Title: Proteins in serum-free conditioned medium from METTL1-intact human prostate cancer cell clones (1 to 414 of 829)

Control clones of a human prostate cancer cell line, with METTL1 intact, were grown in serum-free medium for two days. The medium was then collected and its proteins analysed. This conditioned medium was used as the wild-type reference for cells lacking METTL1, the enzyme that methylates guanosine 46 (m7G) in transfer RNAs.

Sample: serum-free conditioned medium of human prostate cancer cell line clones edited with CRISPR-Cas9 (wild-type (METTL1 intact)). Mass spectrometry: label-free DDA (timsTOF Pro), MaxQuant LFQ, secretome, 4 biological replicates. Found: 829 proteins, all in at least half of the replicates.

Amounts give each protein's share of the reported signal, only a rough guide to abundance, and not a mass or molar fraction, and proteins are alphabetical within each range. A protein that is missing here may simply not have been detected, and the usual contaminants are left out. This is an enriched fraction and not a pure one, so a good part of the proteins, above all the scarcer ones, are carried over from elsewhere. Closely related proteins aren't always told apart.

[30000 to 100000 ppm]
ACTG1 Actin, cytoplasmic 2: known location: cytoplasm and cytoskeleton
HSP90AA1 Heat shock protein HSP 90-alpha: known location: nucleus and cytoplasm
PTMA Prothymosin alpha: known location: nucleus
SFN 14-3-3 protein sigma: known location: cytoplasm and nucleus

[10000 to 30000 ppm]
ALDOA Fructose-bisphosphate aldolase A: known location: cytoplasm and myofibril
ENO1 Alpha-enolase: known location: cytoplasm and cell membrane
GAPDH Glyceraldehyde-3-phosphate dehydrogenase: known location: cytoplasm and cytosol
HSP90AB1 Heat shock protein HSP 90-beta: known location: cytoplasm and melanosome
HSPA8 Heat shock cognate 71 kDa protein: known location: cytoplasm and melanosome
LDHA L-lactate dehydrogenase A chain: known location: cytoplasm
PPIA Peptidyl-prolyl cis-trans isomerase A: known location: cytoplasm and secreted

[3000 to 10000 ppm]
ALDOC Fructose-bisphosphate aldolase C
ANXA2/ANXA2P2 Annexin A2: known location: secreted and extracellular space
ARHGDIA Rho GDP-dissociation inhibitor 1: known location: cytoplasm
CALM3/CALM2/CALM1 Calmodulin-3: known location: cytoplasm and cytoskeleton
CALR Calreticulin: known location: endoplasmic reticulum and cytoplasm
CFL1 Cofilin-1: known location: nucleus and cytoplasm
DSTN Destrin
EEF1D Elongation factor 1-delta: known location: nucleus
EEF2 Elongation factor 2: known location: cytoplasm and nucleus
FLNA Filamin-A: known location: cytoplasm and cell cortex
FLNB Filamin-B: known location: cytoplasm and cell cortex
H1-2 Histone H1.2: known location: nucleus and chromosome
H2AC20/H2AC18 Histone H2A type 2-C: known location: nucleus and chromosome
H2BC13/H2BC14/H2BC15/… Histone H2B type 1-L: known location: nucleus and chromosome
H4C1 Histone H4: known location: nucleus and chromosome
HNRNPK Heterogeneous nuclear ribonucleoprotein K: known location: cytoplasm and nucleus
HSP90B1 Endoplasmin: known location: endoplasmic reticulum and sarcoplasmic reticulum lumen
HSPA5 Endoplasmic reticulum chaperone BiP: known location: endoplasmic reticulum and melanosome
HSPD1 60 kDa heat shock protein, mitochondrial: known location: mitochondrion
LDHB L-lactate dehydrogenase B chain: known location: cytoplasm and mitochondrion
LMNA Prelamin-A/C: known location: nucleus and nucleoplasm
MSN Moesin: known location: cell membrane and cytoplasm
NACA Nascent polypeptide-associated complex subunit alpha, muscle-specific form: known location: cytoplasm and nucleus
P4HB Protein disulfide-isomerase: known location: endoplasmic reticulum and melanosome
PGK1 Phosphoglycerate kinase 1: known location: cytoplasm and cytosol
PKM Pyruvate kinase PKM: known location: cytoplasm and nucleus
PLEC Plectin: known location: cytoplasm and cytoskeleton
PRDX1 Peroxiredoxin-1: known location: cytoplasm and melanosome
PRDX6 Peroxiredoxin-6: known location: cytoplasm and lysosome
PYGB Glycogen phosphorylase, brain form
RAN GTP-binding nuclear protein Ran: known location: nucleus and cytoplasm
RPL18 Large ribosomal subunit protein eL18: known location: cytoplasm and cytosol
RPLP0/RPLP0P6 Large ribosomal subunit protein uL10: known location: nucleus and cytoplasm
RPLP2 Large ribosomal subunit protein P2
RPS18 Small ribosomal subunit protein uS13: known location: cytoplasm
RPS27A/UBA52/UBB/… Ubiquitin-ribosomal protein eS31 fusion protein: known location: cytoplasm and nucleus
RPS8 Small ribosomal subunit protein eS8: known location: cytoplasm and membrane
S100A6 Protein S100-A6: known location: nucleus and cytoplasm
SET/SETSIP Protein SET: known location: cytoplasm and cytosol
TAGLN2 Transgelin-2
TPI1 Triosephosphate isomerase: known location: cytoplasm
TPM3 Tropomyosin alpha-3 chain: known location: cytoplasm and cytoskeleton
TUBA1B Tubulin alpha-1B chain: known location: cytoplasm and cytoskeleton
TUBB Tubulin beta chain: known location: cytoplasm and cytoskeleton
TUBB4B Tubulin beta-4B chain: known location: cytoplasm and cytoskeleton
VCL Vinculin: known location: cell membrane and cell junction
VCP Transitional endoplasmic reticulum ATPase: known location: cytoplasm and cytosol
VIM Vimentin: known location: cytoplasm and cytoskeleton
YWHAB 14-3-3 protein beta/alpha: known location: cytoplasm and melanosome
YWHAE 14-3-3 protein epsilon: known location: nucleus and cytoplasm
YWHAG 14-3-3 protein gamma: known location: cytoplasm and cytosol
YWHAQ 14-3-3 protein theta: known location: cytoplasm
YWHAZ 14-3-3 protein zeta/delta: known location: cytoplasm and melanosome

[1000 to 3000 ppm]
ACTN4 Alpha-actinin-4: known location: nucleus and cytoplasm
AHCY Adenosylhomocysteinase: known location: cytoplasm and melanosome
AHCYL1/AHCYL2 S-adenosylhomocysteine hydrolase-like protein 1: known location: endoplasmic reticulum and cytoplasm
AHNAK Neuroblast differentiation-associated protein AHNAK: known location: nucleus
AHSA1 Activator of 90 kDa heat shock protein ATPase homolog 1: known location: cytoplasm and cytosol
ALDH1A3 Retinaldehyde dehydrogenase 3: known location: cytoplasm
ANXA1 Annexin A1: known location: nucleus and cytoplasm
ANXA5 Annexin A5
APP Amyloid-beta precursor protein: known location: cell membrane and membrane
CANX Calnexin: known location: endoplasmic reticulum and mitochondrion
CAPRIN1 Caprin-1: known location: cytoplasm and cytoplasmic ribonucleoprotein granule
CBX3 Chromobox protein homolog 3: known location: nucleus
CCT2 T-complex protein 1 subunit beta: known location: cytoplasm
CCT3 T-complex protein 1 subunit gamma: known location: cytoplasm
CCT4 T-complex protein 1 subunit delta: known location: cytoplasm and melanosome
CCT8 T-complex protein 1 subunit theta: known location: cytoplasm and cytoskeleton
CDC37 Hsp90 co-chaperone Cdc37: known location: cytoplasm
CLIC1 Chloride intracellular channel protein 1: known location: nucleus and cytoplasm
CLTC Clathrin heavy chain 1: known location: cytoplasmic vesicle membrane and membrane
COL6A1 Collagen alpha-1(VI) chain: known location: secreted and extracellular space
CS Citrate synthase, mitochondrial: known location: mitochondrion
CSE1L Exportin-2: known location: cytoplasm and nucleus
CTSD Cathepsin D: known location: lysosome and melanosome
DHX9 ATP-dependent RNA helicase A: known location: nucleus and nucleoplasm
EEA1 Early endosome antigen 1: known location: cytoplasm and early endosome membrane
EEF1A1/EEF1A1P5 Elongation factor 1-alpha 1: known location: cytoplasm and nucleus
EEF1B2 Elongation factor 1-beta
EEF1G Elongation factor 1-gamma
EIF2S1 Eukaryotic translation initiation factor 2 subunit 1: known location: cytoplasm and stress granule
EIF2S2 Eukaryotic translation initiation factor 2 subunit 2: known location: cytoplasm and cytosol
EIF2S3/EIF2S3B Eukaryotic translation initiation factor 2 subunit 3: known location: cytoplasm and cytosol
EIF4A1 Eukaryotic initiation factor 4A-I: known location: cytoplasm and perinuclear region
EIF5 Eukaryotic translation initiation factor 5: known location: cytoplasm
ENO2 Gamma-enolase: known location: cytoplasm and cell membrane
FH Fumarate hydratase, mitochondrial: known location: mitochondrion and cytoplasm
FKBP4 Peptidyl-prolyl cis-trans isomerase FKBP4: known location: cytoplasm and cytosol
FSCN1 Fascin: known location: cytoplasm and cytosol
FST Follistatin: known location: secreted and nucleus
GDI1 Rab GDP dissociation inhibitor alpha: known location: cytoplasm and Golgi
GDI2 Rab GDP dissociation inhibitor beta: known location: cytoplasm and membrane
GNPDA1/GNPDA2 Glucosamine-6-phosphate deaminase 1: known location: cytoplasm
GOT2 Aspartate aminotransferase, mitochondrial: known location: mitochondrion and cell membrane
GRN Progranulin: known location: secreted and lysosome
H2AZ2/H2AZ1 Histone H2A.V: known location: nucleus and chromosome
H2BC26/H2BC21/H2BC3/… Histone H2B type 3-B: known location: nucleus and chromosome
HAPLN1 Hyaluronan and proteoglycan link protein 1: known location: secreted and extracellular space
HMGB3 High mobility group protein B3: known location: nucleus and chromosome
HNRNPA1/HNRNPA1L2 Heterogeneous nuclear ribonucleoprotein A1: known location: nucleus and cytoplasm
HNRNPA2B1 Heterogeneous nuclear ribonucleoproteins A2/B1: known location: nucleus and nucleoplasm
HNRNPA3 Heterogeneous nuclear ribonucleoprotein A3: known location: nucleus
HNRNPD Heterogeneous nuclear ribonucleoprotein D0: known location: nucleus and cytoplasm
HNRNPH1 Heterogeneous nuclear ribonucleoprotein H: known location: nucleus and nucleoplasm
HNRNPR Heterogeneous nuclear ribonucleoprotein R: known location: nucleus and microsome
HNRNPU Heterogeneous nuclear ribonucleoprotein U: known location: nucleus and chromosome
HPRT1 Hypoxanthine-guanine phosphoribosyltransferase: known location: cytoplasm
HSPA1B/HSPA1A Heat shock 70 kDa protein 1B: known location: cytoplasm and cytoskeleton
HSPA4 Heat shock 70 kDa protein 4: known location: cytoplasm
HSPA9 Stress-70 protein, mitochondrial: known location: mitochondrion and nucleus
HSPB1 Heat shock protein beta-1: known location: cytoplasm and nucleus
HSPE1 10 kDa heat shock protein, mitochondrial: known location: mitochondrion
HSPH1 Heat shock protein 105 kDa: known location: cytoplasm
ILF3 Interleukin enhancer-binding factor 3: known location: nucleus and nucleolus
KHSRP Far upstream element-binding protein 2: known location: nucleus and cytoplasm
LAMB1 Laminin subunit beta-1: known location: secreted and extracellular space
MAPRE1 Microtubule-associated protein RP/EB family member 1: known location: cytoplasm and cytoskeleton
MDH1 Malate dehydrogenase, cytoplasmic: known location: cytoplasm and cytosol
MDH2 Malate dehydrogenase, mitochondrial: known location: mitochondrion
MTHFD1 C-1-tetrahydrofolate synthase, cytoplasmic: known location: cytoplasm
MTPN Myotrophin: known location: cytoplasm and nucleus
MYH9 Myosin-9: known location: cytoplasm and cytoskeleton
MYL6 Myosin light polypeptide 6
NAA10/NAA11 N-alpha-acetyltransferase 10: known location: cytoplasm and nucleus
NCL Nucleolin: known location: nucleus and nucleolus
NME1 Nucleoside diphosphate kinase A: known location: cytoplasm and nucleus
NME2/NME2P1 Nucleoside diphosphate kinase B: known location: cytoplasm and cell projection
NPC2 NPC intracellular cholesterol transporter 2: known location: secreted and endoplasmic reticulum
NPM1 Nucleophosmin: known location: nucleus and nucleolus
NUDC Nuclear migration protein nudC: known location: cytoplasm and cytoskeleton
PA2G4 Proliferation-associated protein 2G4: known location: cytoplasm and nucleus
PABPC1 Polyadenylate-binding protein 1: known location: cytoplasm and stress granule
PARK7 Parkinson disease protein 7: known location: cell membrane and cytoplasm
PARP1 Poly [ADP-ribose] polymerase 1: known location: chromosome and nucleus
PCBP2 Poly(rC)-binding protein 2: known location: nucleus and cytoplasm
PCNA Proliferating cell nuclear antigen: known location: nucleus
PDAP1 28 kDa heat- and acid-stable phosphoprotein
PDCD6IP Programmed cell death 6-interacting protein: known location: cytoplasm and cytosol
PDIA3 Protein disulfide-isomerase A3: known location: endoplasmic reticulum and melanosome
PDIA4 Protein disulfide-isomerase A4: known location: endoplasmic reticulum and melanosome
PEBP1 Phosphatidylethanolamine-binding protein 1: known location: cytoplasm
PFN1 Profilin-1: known location: cytoplasm and cytoskeleton
PHGDH D-3-phosphoglycerate dehydrogenase
PLS3 Plastin-3: known location: cytoplasm
PPA1 Inorganic pyrophosphatase: known location: cytoplasm
PPIB Peptidyl-prolyl cis-trans isomerase B: known location: virion and endoplasmic reticulum
PRKCSH Glucosidase 2 subunit beta: known location: endoplasmic reticulum
PSAP Prosaposin: known location: lysosome and secreted
PSMA1 Proteasome subunit alpha type-1: known location: cytoplasm and nucleus
PSMA3 Proteasome subunit alpha type-3: known location: cytoplasm and nucleus
PSMA7/PSMA8 Proteasome subunit alpha type-7: known location: cytoplasm and nucleus
PTMS Parathymosin
QSOX1 Sulfhydryl oxidase 1: known location: Golgi and secreted
RACK1 Small ribosomal subunit protein RACK1: known location: cell membrane and cytoplasm
RANBP1 Ran-specific GTPase-activating protein
RBBP4 Histone-binding protein RBBP4: known location: nucleus and chromosome
RNH1 Ribonuclease inhibitor: known location: cytoplasm and nucleus
ROCK2/ROCK1 Rho-associated protein kinase 2: known location: cytoplasm and cell membrane
RPL12 Large ribosomal subunit protein uL11: known location: cytoplasm
RPL13 Large ribosomal subunit protein eL13: known location: cytoplasm
RPL13A Large ribosomal subunit protein uL13: known location: cytoplasm
RPL14 Large ribosomal subunit protein eL14: known location: cytoplasm
RPL18A Large ribosomal subunit protein eL20: known location: cytoplasm
RPL22 Large ribosomal subunit protein eL22: known location: cytoplasm
RPL23A Large ribosomal subunit protein uL23: known location: cytoplasm and nucleus
RPL24 Large ribosomal subunit protein eL24: known location: cytoplasm
RPL27A Large ribosomal subunit protein uL15: known location: cytoplasm
RPL3 Large ribosomal subunit protein uL3: known location: nucleus and nucleolus
RPL36 Large ribosomal subunit protein eL36: known location: cytoplasm and cytosol
RPL5 Large ribosomal subunit protein uL18: known location: cytoplasm and nucleus
RPL6 Large ribosomal subunit protein eL6: known location: cytoplasm and cytosol
RPL7 Large ribosomal subunit protein uL30: known location: cytoplasm
RPL7A Large ribosomal subunit protein eL8: known location: cytoplasm
RPS11 Small ribosomal subunit protein uS17: known location: cytoplasm and nucleus
RPS14 Small ribosomal subunit protein uS11: known location: cytoplasm and nucleus
RPS2 Small ribosomal subunit protein uS5: known location: cytoplasm and nucleus
RPS25 Small ribosomal subunit protein eS25: known location: cytoplasm
RPS3 Small ribosomal subunit protein uS3: known location: cytoplasm and nucleus
RPS6 Small ribosomal subunit protein eS6: known location: cytoplasm and nucleus
RPSA Small ribosomal subunit protein uS2: known location: cell membrane and cytoplasm
SFPQ Splicing factor, proline- and glutamine-rich: known location: nucleus and cytoplasm
SND1 Staphylococcal nuclease domain-containing protein 1: known location: cytoplasm and nucleus
SOD1 Superoxide dismutase [Cu-Zn]: known location: cytoplasm and nucleus
SPTAN1 Spectrin alpha chain, non-erythrocytic 1: known location: cytoplasm and cytoskeleton
SRSF1 Serine/arginine-rich splicing factor 1: known location: cytoplasm and nucleus
ST13/ST13P5/ST13P4 Hsc70-interacting protein: known location: cytoplasm
STIP1 Stress-induced-phosphoprotein 1: known location: cytoplasm and nucleus
SYNCRIP Heterogeneous nuclear ribonucleoprotein Q: known location: cytoplasm and microsome
TALDO1 Transaldolase: known location: nucleus and cytoplasm
TARS1 Threonine--tRNA ligase 1, cytoplasmic: known location: cytoplasm
TCP1 T-complex protein 1 subunit alpha: known location: cytoplasm and cytosol
TIMP1 Metalloproteinase inhibitor 1: known location: secreted
TKT Transketolase
UBA1 Ubiquitin-like modifier-activating enzyme 1: known location: cytoplasm and mitochondrion
UBE2V1/UBE2V2 Ubiquitin-conjugating enzyme E2 variant 1: known location: nucleus
UCHL1 Ubiquitin carboxyl-terminal hydrolase isozyme L1: known location: cytoplasm and endoplasmic reticulum
WARS1 Tryptophan--tRNA ligase, cytoplasmic: known location: cytoplasm
WDR1 WD repeat-containing protein 1: known location: cytoplasm and cytoskeleton
YBX1 Y-box-binding protein 1: known location: cytoplasm and nucleus

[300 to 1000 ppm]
AARS1 Alanine--tRNA ligase, cytoplasmic: known location: cytoplasm and nucleus
ABCE1 ATP-binding cassette sub-family E member 1: known location: cytoplasm and mitochondrion
ACOT7 Cytosolic acyl coenzyme A thioester hydrolase: known location: cytoplasm and cytosol
ACTN1 Alpha-actinin-1: known location: cytoplasm and cytoskeleton
ACTR2 Actin-related protein 2: known location: cytoplasm and cytoskeleton
ACTR3 Actin-related protein 3: known location: cytoplasm and cytoskeleton
ALCAM CD166 antigen: known location: cell membrane and cell projection
ALDH9A1 4-trimethylaminobutyraldehyde dehydrogenase: known location: cytoplasm and cytosol
ANP32A Acidic leucine-rich nuclear phosphoprotein 32 family member A: known location: nucleus and cytoplasm
ANP32B Acidic leucine-rich nuclear phosphoprotein 32 family member B: known location: nucleus and cytoplasm
ANXA11 Annexin A11: known location: cytoplasm and melanosome
APEX1 DNA repair nuclease/redox regulator APEX1: known location: nucleus and nucleolus
APRT Adenine phosphoribosyltransferase: known location: cytoplasm
ASNS Asparagine synthetase [glutamine-hydrolyzing]
ATP1A1 Sodium/potassium-transporting ATPase subunit alpha-1: known location: cell membrane and basolateral cell membrane
ATP2B3/ATP2B1/ATP2B4 Plasma membrane calcium-transporting ATPase 3: known location: cell membrane and presynaptic cell membrane
ATP5F1A ATP synthase F(1) complex subunit alpha, mitochondrial: known location: mitochondrion and cell membrane
ATP5F1B ATP synthase F(1) complex subunit beta, mitochondrial: known location: mitochondrion
BLVRA Biliverdin reductase A: known location: cytoplasm and cytosol
BUB3 Mitotic checkpoint protein BUB3: known location: nucleus and chromosome
BZW1 eIF5-mimic protein 2
C1QBP Complement component 1 Q subcomponent-binding protein, mitochondrial: known location: mitochondrion and nucleus
CACYBP Calcyclin-binding protein: known location: nucleus and cytoplasm
CAD Multifunctional protein CAD: known location: cytoplasm and nucleus
CALU Calumenin: known location: endoplasmic reticulum and Golgi
CAND1 Cullin-associated NEDD8-dissociated protein 1: known location: cytoplasm and nucleus
CAP1 Adenylyl cyclase-associated protein 1: known location: cell membrane
CAPG Macrophage-capping protein: known location: nucleus and cytoplasm
CAPZA1 F-actin-capping protein subunit alpha-1: known location: cytoplasm and cytoskeleton
CAPZB F-actin-capping protein subunit beta: known location: cytoplasm and cytoskeleton
CBR1 Carbonyl reductase [NADPH] 1: known location: cytoplasm
CCT5 T-complex protein 1 subunit epsilon: known location: cytoplasm and cytoskeleton
CCT6A T-complex protein 1 subunit zeta: known location: cytoplasm
CCT7 T-complex protein 1 subunit eta: known location: cytoplasm
CD44 CD44 antigen: known location: cell membrane and cell projection
CD63 CD63 antigen: known location: cell membrane and lysosome
CDK1 Cyclin-dependent kinase 1: known location: nucleus and cytoplasm
CHMP4B Charged multivesicular body protein 4b: known location: cytoplasm and cytosol
CLIP1 CAP-Gly domain-containing linker protein 1: known location: cytoplasm and cytoskeleton
CLTB Clathrin light chain B: known location: cytoplasmic vesicle membrane and membrane
CLU Clusterin: known location: secreted and cytoplasm
CNPY2 Protein canopy homolog 2: known location: endoplasmic reticulum
COPA Coatomer subunit alpha: known location: cytoplasm and Golgi
COPB2 Coatomer subunit beta': known location: cytoplasm and cytosol
CORO1C Coronin-1C: known location: cell membrane and cell projection
CST3 Cystatin-C: known location: secreted
CTSA Lysosomal protective protein: known location: lysosome
CTSB Cathepsin B: known location: lysosome and melanosome
CTTN Src substrate cortactin: known location: cytoplasm and cytoskeleton
DDX21 Nucleolar RNA helicase 2: known location: nucleus and nucleolus
DDX39A ATP-dependent RNA helicase DDX39A: known location: nucleus and cytoplasm
DDX5 Probable ATP-dependent RNA helicase DDX5: known location: nucleus and nucleolus
DENR Density-regulated protein: known location: cytoplasm
DHX15 ATP-dependent RNA helicase DHX15: known location: nucleus and nucleolus
DKK1 Dickkopf-related protein 1: known location: secreted
DPYSL2 Dihydropyrimidinase-related protein 2: known location: cytoplasm and cytosol
EIF1AX/EIF1AY Eukaryotic translation initiation factor 1A, X-chromosomal: known location: cytoplasm
EIF3B Eukaryotic translation initiation factor 3 subunit B: known location: cytoplasm and stress granule
EIF3C/EIF3CL Eukaryotic translation initiation factor 3 subunit C: known location: cytoplasm
EIF3G Eukaryotic translation initiation factor 3 subunit G: known location: cytoplasm and nucleus
EIF3J Eukaryotic translation initiation factor 3 subunit J: known location: cytoplasm
EIF4A3 Eukaryotic initiation factor 4A-III: known location: nucleus and cytoplasm
EIF4B Eukaryotic translation initiation factor 4B
EIF6 Eukaryotic translation initiation factor 6: known location: cytoplasm and nucleus
ELAVL1 ELAV-like protein 1: known location: cytoplasm and nucleus
EPRS1 Bifunctional glutamate/proline--tRNA ligase: known location: cytoplasm and cytosol
ERH Enhancer of rudimentary homolog: known location: nucleus
ERO1A ERO1-like protein alpha: known location: endoplasmic reticulum and Golgi
EZR Ezrin: known location: apical cell membrane and cell projection
FASN Fatty acid synthase: known location: cytoplasm and melanosome
FDPS Farnesyl pyrophosphate synthase: known location: cytoplasm
FERMT2 Fermitin family homolog 2: known location: cytoplasm and cell cortex
FKBP1A Peptidyl-prolyl cis-trans isomerase FKBP1A: known location: cytoplasm and cytosol
FKBP3 Peptidyl-prolyl cis-trans isomerase FKBP3: known location: nucleus
FSTL1 Follistatin-related protein 1: known location: secreted
FUBP1 Far upstream element-binding protein 1: known location: nucleus
FUS RNA-binding protein FUS: known location: nucleus
G3BP1 Ras GTPase-activating protein-binding protein 1: known location: cytoplasm and cytosol
G6PD Glucose-6-phosphate 1-dehydrogenase: known location: cytoplasm and cytosol
GARS1 Glycine--tRNA ligase: known location: cytoplasm and cell projection
GNS N-acetylglucosamine-6-sulfatase: known location: lysosome
GPI Glucose-6-phosphate isomerase: known location: cytoplasm and secreted
GSN Gelsolin: known location: cytoplasm and cytoskeleton
GSTP1 Glutathione S-transferase P: known location: cytoplasm and mitochondrion
HDGF Hepatoma-derived growth factor: known location: nucleus and cytoplasm
HMGB2 High mobility group protein B2: known location: nucleus and chromosome
HNRNPC/HNRNPCL4/HNRNPCL1/… Heterogeneous nuclear ribonucleoproteins C1/C2: known location: nucleus
HNRNPF Heterogeneous nuclear ribonucleoprotein F: known location: nucleus and nucleoplasm
HNRNPH3 Heterogeneous nuclear ribonucleoprotein H3: known location: nucleus
HNRNPL Heterogeneous nuclear ribonucleoprotein L: known location: nucleus and nucleoplasm
HNRNPM Heterogeneous nuclear ribonucleoprotein M: known location: nucleus and nucleolus
HNRNPUL2 Heterogeneous nuclear ribonucleoprotein U-like protein 2: known location: nucleus
ILF2 Interleukin enhancer-binding factor 2: known location: nucleus and nucleolus
IPO5 Importin-5: known location: cytoplasm and nucleus
IPO7 Importin-7: known location: cytoplasm and nucleus
IQGAP1 Ras GTPase-activating-like protein IQGAP1: known location: cell membrane and nucleus
JPT1 Jupiter microtubule associated homolog 1: known location: nucleus and cytoplasm
KPNA2 Importin subunit alpha-1: known location: cytoplasm and nucleus
KPNB1 Importin subunit beta-1: known location: cytoplasm and nucleus
LASP1 LIM and SH3 domain protein 1: known location: cytoplasm and cell cortex
LGALS3BP Galectin-3-binding protein: known location: secreted and extracellular space
LRRC59 Leucine-rich repeat-containing protein 59: known location: microsome membrane and endoplasmic reticulum
LTA4H Leukotriene A-4 hydrolase: known location: cytoplasm
LTBP1 Latent-transforming growth factor beta-binding protein 1: known location: secreted and extracellular space
MAP4 Microtubule-associated protein 4: known location: cytoplasm and cytoskeleton
MARCKSL1 MARCKS-related protein: known location: cytoplasm and cytoskeleton
MCM2 DNA replication licensing factor MCM2: known location: nucleus and chromosome
MCM3 DNA replication licensing factor MCM3: known location: nucleus and chromosome
MCM6 DNA replication licensing factor MCM6: known location: nucleus and chromosome
MIF Macrophage migration inhibitory factor: known location: secreted and cytoplasm
MYL12A/MYL12B/MYL9 Myosin regulatory light chain 12A
NAP1L1 Nucleosome assembly protein 1-like 1: known location: nucleus and melanosome
NAP1L4 Nucleosome assembly protein 1-like 4: known location: nucleus and cytoplasm
NES Nestin
NIBAN2 Protein Niban 2: known location: cytoplasm and cytosol
NONO Non-POU domain-containing octamer-binding protein: known location: nucleus and nucleolus
NRDC Nardilysin: known location: mitochondrion and cell projection
NSFL1C NSFL1 cofactor p47: known location: nucleus and Golgi
P4HA1 Prolyl 4-hydroxylase subunit alpha-1: known location: endoplasmic reticulum
PAICS Bifunctional phosphoribosylaminoimidazole carboxylase/phosphoribosylaminoimidazole succinocarboxamide synthetase
PCBP1 Poly(rC)-binding protein 1: known location: nucleus and cytoplasm
PDCD5 Programmed cell death protein 5
PDIA6 Protein disulfide-isomerase A6: known location: endoplasmic reticulum and cell membrane
PDLIM1 PDZ and LIM domain protein 1: known location: cytoplasm and cytoskeleton
PEA15 Astrocytic phosphoprotein PEA-15: known location: cytoplasm
PFDN4 Prefoldin subunit 4: known location: nucleus and cytoplasm
PFN2 Profilin-2: known location: cytoplasm and cytoskeleton
PGAM1 Phosphoglycerate mutase 1
PGD 6-phosphogluconate dehydrogenase, decarboxylating: known location: cytoplasm
PGLS 6-phosphogluconolactonase: known location: cytoplasm
PGM1 Phosphoglucomutase-1: known location: cytoplasm
PLOD1 Procollagen-lysine,2-oxoglutarate 5-dioxygenase 1: known location: rough endoplasmic reticulum membrane
PNP Purine nucleoside phosphorylase: known location: cytoplasm
PPP1CB Serine/threonine-protein phosphatase PP1-beta catalytic subunit: known location: cytoplasm and nucleus
PRKAR1A cAMP-dependent protein kinase type I-alpha regulatory subunit: known location: cell membrane
PRKDC DNA-dependent protein kinase catalytic subunit: known location: nucleus and nucleolus
PRMT1 Protein arginine N-methyltransferase 1: known location: nucleus and nucleoplasm
PSMA4 Proteasome subunit alpha type-4: known location: cytoplasm and nucleus
PSMA5 Proteasome subunit alpha type-5: known location: cytoplasm and nucleus
PSMA6 Proteasome subunit alpha type-6: known location: cytoplasm and nucleus
PSMB2 Proteasome subunit beta type-2: known location: cytoplasm and nucleus
PSMB5 Proteasome subunit beta type-5: known location: cytoplasm and nucleus
PSMC2 26S proteasome regulatory subunit 7: known location: cytoplasm
PSME1 Proteasome activator complex subunit 1
RANGAP1 Ran GTPase-activating protein 1: known location: cytoplasm and nucleus
RBMXL1/RBMX RNA binding motif protein, X-linked-like-1: known location: nucleus
RCC2 Protein RCC2: known location: nucleus and nucleolus
RPL11 Large ribosomal subunit protein uL5: known location: nucleus and nucleolus
RPL15 Large ribosomal subunit protein eL15: known location: cytoplasm
RPL17 Large ribosomal subunit protein uL22: known location: cytoplasm
RPL30 Large ribosomal subunit protein eL30: known location: cytoplasm
RPL32 Large ribosomal subunit protein eL32: known location: cytoplasm
RPL4 Large ribosomal subunit protein uL4: known location: cytoplasm
RPL8 Large ribosomal subunit protein uL2: known location: cytoplasm
RPS19 Small ribosomal subunit protein eS19: known location: cytoplasm and nucleus
RPS3A Small ribosomal subunit protein eS1: known location: cytoplasm and nucleus
RPS9 Small ribosomal subunit protein uS4: known location: cytoplasm and nucleus
RRBP1 Ribosome-binding protein 1: known location: endoplasmic reticulum
RUVBL2 RuvB-like 2: known location: nucleus and nucleoplasm
SCRN1 Secernin-1: known location: cytoplasm
SEC23B Protein transport protein Sec23B: known location: cytoplasmic vesicle and copii-coated vesicle membrane
SEC24C Protein transport protein Sec24C: known location: cytoplasmic vesicle and copii-coated vesicle membrane
SEPTIN2 Septin-2: known location: cytoplasm and cytoskeleton
SEPTIN9 Septin-9: known location: cytoplasm and cytoskeleton
SERBP1 SERPINE1 mRNA-binding protein 1: known location: cytoplasm and nucleus
SF3A1 Splicing factor 3A subunit 1: known location: nucleus
SF3B2 Splicing factor 3B subunit 2: known location: nucleus
SF3B3 Splicing factor 3B subunit 3: known location: nucleus
SHMT2 Serine hydroxymethyltransferase, mitochondrial: known location: mitochondrion and cytoplasm
SLC25A5 ADP/ATP translocase 2: known location: mitochondrion and membrane
SLC25A6 ADP/ATP translocase 3: known location: mitochondrion and membrane
SNRNP70 U1 small nuclear ribonucleoprotein 70 kDa: known location: nucleus and nucleoplasm
SNRPD2 Small nuclear ribonucleoprotein Sm D2: known location: cytoplasm and cytosol
SPTBN1 Spectrin beta chain, non-erythrocytic 1: known location: cytoplasm and cytoskeleton
SSB Lupus La protein: known location: nucleus
SSRP1 FACT complex subunit SSRP1: known location: nucleus and nucleolus
STMN1 Stathmin: known location: cytoplasm and cytoskeleton
STRAP Serine-threonine kinase receptor-associated protein: known location: cytoplasm and nucleus
SUB1 Activated RNA polymerase II transcriptional coactivator p15: known location: nucleus
SUPT16H FACT complex subunit SPT16: known location: nucleus and chromosome
TBCA Tubulin-specific chaperone A: known location: cytoplasm and cytoskeleton
TFRC Transferrin receptor protein 1: known location: cell membrane and melanosome
THBS1 Thrombospondin-1: known location: secreted and cell surface
TLN1 Talin-1: known location: cell projection and ruffle membrane
TMPO Lamina-associated polypeptide 2, isoforms beta/gamma: known location: nucleus and cytoplasm
TNC Tenascin: known location: secreted and extracellular space
TNXB Tenascin-X: known location: secreted and extracellular space
TOP1 DNA topoisomerase 1: known location: nucleus and nucleolus
TPD52L2 Tumor protein D54
TRIM28 Transcription intermediary factor 1-beta: known location: nucleus
TUBB3 Tubulin beta-3 chain: known location: cytoplasm and cytoskeleton
TWF1 Twinfilin-1: known location: cytoplasm and cytoskeleton
TXNDC5 Thioredoxin domain-containing protein 5: known location: endoplasmic reticulum
TXNL1 Thioredoxin-like protein 1: known location: cytoplasm and nucleus
TXNRD1 Thioredoxin reductase 1, cytoplasmic: known location: cytoplasm and nucleus
UCHL3 Ubiquitin carboxyl-terminal hydrolase isozyme L3: known location: cytoplasm
UGDH UDP-glucose 6-dehydrogenase
VDAC2 Non-selective voltage-gated ion channel VDAC2: known location: mitochondrion and membrane
VPS35 Vacuolar protein sorting-associated protein 35: known location: cytoplasm and membrane
XRCC5 X-ray repair cross-complementing protein 5: known location: nucleus and nucleolus
XRCC6 X-ray repair cross-complementing protein 6: known location: nucleus and chromosome
YWHAH 14-3-3 protein eta
ZYX Zyxin: known location: cytoplasm and cytoskeleton

The most abundant proteins are mainly cytosolic: 14-3-3 proteins, HSP90, actin, prothymosin alpha, and glycolytic enzymes such as enolase, aldolase, GAPDH and lactate dehydrogenase. This is common in conditioned medium, where proteins from extracellular vesicles and damaged cells add to those actively secreted. Classically secreted proteins such as cystatin C rank lower.